NNT1 – Protein N-terminal and lysine N-methyltransferase EFM7 in Saccharomyces cerevisiae [Q05874]

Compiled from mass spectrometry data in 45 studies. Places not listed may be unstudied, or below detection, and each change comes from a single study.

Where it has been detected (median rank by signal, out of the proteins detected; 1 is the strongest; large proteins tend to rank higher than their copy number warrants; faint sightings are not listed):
* cultured cells — #1500 of 3400 (43 studies, middle half 1200 to 1800)

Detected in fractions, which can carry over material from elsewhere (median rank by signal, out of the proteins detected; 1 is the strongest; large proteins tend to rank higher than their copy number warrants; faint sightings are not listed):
* cultured cells, soluble fraction — #720 of 2700 (1 study)

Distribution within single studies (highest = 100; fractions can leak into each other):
* fractions of cultured cells: cytosol 100, 3,000 g pellet 26, 1,000 g pellet 24, 12,000 g pellet 20, down to 78,000 g pellet 6

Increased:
* whi2 deletion vs wild type — Saccharomyces cerevisiae P1 strain colonies grown 4 days on GMA medium — 1.8× (n=3)
* psr1 psr2 double deletion vs wild type — Saccharomyces cerevisiae P1 strain colonies grown 4 days on GMA medium — 2.2× (n=3)
* Zeocin vs untreated, in wild-type cells — chromatin fraction of alpha-factor G1-arrested Saccharomyces cerevisiae cells — 1.4× (n=3)
* 42 °C for 60 min vs 25 °C, Hsf1-depleted Msn2/4-deleted cells — Saccharomyces cerevisiae cells — 3.6× (n=3)
* 10 h vs 0 h in sporulation medium — diploid SK1 budding yeast cells — 1.5× (n=3)

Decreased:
* 46 °C for 10 min vs 25 °C — soluble fraction of Saccharomyces cerevisiae cultures — 5.8× (n=3)
* 46 °C for 30 min vs 25 °C — soluble fraction of Saccharomyces cerevisiae cultures — quantified only in 25 °C (n=3)
* ndt80 deletion vs wild type, both at 10 h in sporulation medium — diploid SK1 budding yeast cells — 1.7× (n=3)
* ethanol vs glucose as carbon source, wild type — Saccharomyces cerevisiae cells — 4.1× (n=4)